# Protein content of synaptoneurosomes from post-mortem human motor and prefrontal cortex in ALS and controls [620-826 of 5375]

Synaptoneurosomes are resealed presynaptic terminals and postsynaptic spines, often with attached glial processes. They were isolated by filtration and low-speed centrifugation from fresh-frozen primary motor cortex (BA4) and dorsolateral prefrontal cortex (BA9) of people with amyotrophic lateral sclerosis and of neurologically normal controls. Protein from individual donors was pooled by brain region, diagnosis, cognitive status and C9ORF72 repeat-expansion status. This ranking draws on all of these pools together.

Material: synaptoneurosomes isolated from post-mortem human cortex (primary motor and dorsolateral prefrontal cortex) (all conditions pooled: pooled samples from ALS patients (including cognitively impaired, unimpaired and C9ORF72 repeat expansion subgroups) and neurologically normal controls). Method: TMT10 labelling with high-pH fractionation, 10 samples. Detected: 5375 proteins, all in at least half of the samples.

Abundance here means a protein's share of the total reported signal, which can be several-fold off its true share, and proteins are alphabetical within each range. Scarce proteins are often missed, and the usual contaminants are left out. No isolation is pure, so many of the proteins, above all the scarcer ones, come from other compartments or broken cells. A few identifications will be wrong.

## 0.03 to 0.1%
Symbol	Known location
AAK1	cell membrane and membrane
ACAA2	mitochondrion
ACSL6	mitochondrion and peroxisome
ADAM22	cell membrane and cell projection
ADD3	cytoplasm and cytoskeleton
AHSA1	cytoplasm and cytosol
AK1	cytoplasm
AK3	mitochondrion
AK5	cytoplasm
ANKFY1	cytoplasm and endosome membrane
ANXA11	cytoplasm and melanosome
ANXA7	
APEH	cytoplasm
APOA1	secreted
APOE	secreted and extracellular space
APP	cell membrane and membrane
AQP4	cell membrane and basolateral cell membrane
ARF1/ARF3	Golgi and synapse
ARFGEF2	cytoplasm and membrane
ARFGEF3	cytoplasm and cytoplasmic vesicle
ARHGAP35	cytoplasm and cytoskeleton
ARHGDIA	cytoplasm
ARHGEF11	cytoplasm and membrane
ARHGEF2	cytoplasm and cytoskeleton
ARPC1A	cytoplasm and cytoskeleton
ATIC	cytoplasm and cytosol
ATP5ME	mitochondrion
ATP5MG	mitochondrion
BDH1	mitochondrion
BRSK1	cytoplasm and nucleus
CACNA2D3	membrane
CAMK1D	cytoplasm and nucleus
CAPN1	cytoplasm and cell membrane
CARS1	cytoplasm
CASK	nucleus and cytoplasm
CAT	peroxisome
CCDC88A	cell membrane and cytoplasm
CDC37	cytoplasm
CDC42	cell membrane and cytoplasm
CDK5	cytoplasm and nucleus
CHL1	cell membrane and secreted
COPA	cytoplasm and Golgi
COPB2	cytoplasm and cytosol
CORO1C	cell membrane and cell projection
CORO2B	cytoplasm and cytoskeleton
COX5B	mitochondrion
COX6B1	mitochondrion
CPNE5	perikaryon and cell projection
CPT2	mitochondrion
CRYZ	cytoplasm
CTBP1	cytoplasm and nucleus
CTNND1	cell junction and adherens junction
CTNND2	nucleus and cell junction
CUL3	nucleus and Golgi
CYB5R3	endoplasmic reticulum and mitochondrion
CYRIB	membrane and mitochondrion
DAAM1	cytoplasm and cytoskeleton
DBI	endoplasmic reticulum and Golgi
DBN1	cytoplasm and cell projection
DCTN4	cytoplasm and cytoskeleton
DDB1	cytoplasm and nucleus
DECR1	mitochondrion
DGLUCY	mitochondrion
DLGAP1	cell membrane and postsynaptic density
DNAJA2	membrane
DNAJB2	cytoplasm and nucleus
DNAJC5	cytoplasm and cytosol
DYNC1I1	cytoplasm and chromosome
DYNC1LI2	cytoplasm and cytoskeleton
ECH1	mitochondrion and peroxisome
EEF1A2	endoplasmic reticulum
EIF3A	cytoplasm
EIF3L	cytoplasm
EPHA4	cell membrane and cell projection
EPHX1	microsome membrane and endoplasmic reticulum
EPS15L1	cell membrane and nucleus
ERLIN2	endoplasmic reticulum
ETFB	mitochondrion
EXOC2	midbody and midbody ring
EXOC7	cytoplasm and cytosol
FARP1	cell membrane and synapse
FBXO41	
FYN	cytoplasm and nucleus
GLO1	
GLUL	cytoplasm and cytosol
GPHN	postsynaptic cell membrane and cell membrane
GRIA3	cell membrane and postsynaptic cell membrane
GRM3	cell membrane
GRM5	cell membrane
GSTM3	cytoplasm
GSTO1	cytoplasm and cytosol
GSTP1	cytoplasm and mitochondrion
HADH	mitochondrion
HDLBP	cytoplasm and nucleus
HNRNPK	cytoplasm and nucleus
HP1BP3	nucleus and chromosome
HPRT1	cytoplasm
IDH1	cytoplasm and cytosol
IDH3G	mitochondrion
INF2	cytoplasm and perinuclear region
KBTBD11	
KIAA1217	cytoplasm and cytoskeleton
KIAA1549L	membrane
KIF5B	cytoplasm and cytoskeleton
KLC1	cell projection and growth cone
KLC2	cytoplasm and cytoskeleton
LANCL2	nucleus and cytoplasm
LARP1	cytoplasm and cytoplasmic granule
LARS1	cytoplasm
LARS2	mitochondrion
LMO7	
LTA4H	cytoplasm
MAPK8IP3	cytoplasm and Golgi
ME2	mitochondrion
MMUT	mitochondrion and cytoplasm
MTOR	lysosome and endoplasmic reticulum
NCDN	cytoplasm and cytosol
NCS1	Golgi and postsynaptic density
NDUFA12	mitochondrion
NDUFB10	mitochondrion
NDUFS3	mitochondrion
NDUFV2	mitochondrion
NEGR1	cell membrane
NHERF1	cytoplasm and apical cell membrane
NIPSNAP1	mitochondrion
NIPSNAP3A	cytoplasm and cytosol
NPM1	nucleus and nucleolus
NRXN3	presynaptic cell membrane
OMG	cell membrane
OPTN	cytoplasm and perinuclear region
OSBP	cytoplasm and cytosol
PA2G4	cytoplasm and nucleus
PANK4	cytoplasm
PCCB	mitochondrion
PCYOX1	lysosome
PDK3	mitochondrion
PEX5L	cytoplasm and membrane
PFKFB2	
PHYHIP	
PIP4K2C	endoplasmic reticulum and cytoplasm
PPA1	cytoplasm
PPP1R9A	cytoplasm and cytoskeleton
PPP2CA	cytoplasm and nucleus
PPP2R5D	cytoplasm and nucleus
PRDX3	mitochondrion and cytoplasm
PRKACB	cytoplasm and cell membrane
PRKAR1A	cell membrane
PSAT1	
PSMD1	
PSMD13	
PTPN11	cytoplasm and nucleus
PTPN23	nucleus and cytoplasm
RAB1A	Golgi and endoplasmic reticulum
RABEP1	cytoplasm and early endosome
RABGAP1	cytoplasm and cytosol
RAC1	cell membrane and melanosome
RAP1B/RAP1BL	cell membrane and cytoplasm
RHEB	endomembrane system and lysosome
RIMS1	cell membrane and synapse
RPL24	cytoplasm
RPL28	cytoplasm
RPL3	nucleus and nucleolus
RPL4	cytoplasm
RPN1	endoplasmic reticulum and melanosome
RPS4X	cytoplasm and nucleus
RTCB	nucleus and cytoplasm
SACM1L	endoplasmic reticulum and Golgi
SACS	cytoplasm
SARS1	cytoplasm and nucleus
SEC31A	cytoplasm and cytoplasmic vesicle
SEPTIN8	cytoplasm and cytoskeleton
SFXN1	mitochondrion
SH3GL3	cytoplasm and early endosome membrane
SHTN1	perikaryon and cell projection
SLC12A2	basolateral cell membrane
SLC25A4	mitochondrion and membrane
SLK	cytoplasm
SPG7	mitochondrion
SPTA1	cytoplasm and cytoskeleton
SRI	cytoplasm and sarcoplasmic reticulum membrane
STRAP	cytoplasm and nucleus
STXBP5L	cytoplasm and cell membrane
SYNCRIP	cytoplasm and microsome
SYNPO	cytoplasm and cytoskeleton
SYT12	cytoplasmic vesicle and secretory vesicle
SYT7	cell membrane and presynaptic cell membrane
TFAM	mitochondrion
TIMM44	mitochondrion
TJP1	cell membrane and cell junction
TJP2	cell junction and adherens junction
TTC7B	cytoplasm and cytosol
TUBA4A	cytoplasm and cytoskeleton
UBE2N/UBE2NL	nucleus and cytoplasm
UGGT1	endoplasmic reticulum
UQCRFS1/UQCRFS1P1	mitochondrion
USO1	cytoplasm and cytosol
VAPA	endoplasmic reticulum and cell membrane
VARS1	
VAT1	cytoplasm and mitochondrion
VBP1	cytoplasm and nucleus
WASF1	cytoplasm and cytoskeleton
WDR37	cytoplasm and nucleus
WDR44	cytoplasm and cytosol
WDR47	cytoplasm and cytoskeleton
XPO1	cytoplasm and nucleus
XPO7	cytoplasm and nucleus
YWHAQ	cytoplasm